== Ixodes ricinus A0A0K8RIK6 (Putative heat shock 70 kDa protein) ==

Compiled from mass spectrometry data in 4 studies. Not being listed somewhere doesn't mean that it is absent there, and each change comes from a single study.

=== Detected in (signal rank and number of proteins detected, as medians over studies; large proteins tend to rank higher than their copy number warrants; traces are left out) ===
midgut | rank 180 of 800 (3 studies, 79 to 340)
hemocytes | rank 120 of 220 (1 study)

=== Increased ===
1 day of feeding vs unfed — midgut of adult female Ixodes ricinus ticks — 2× (n=3)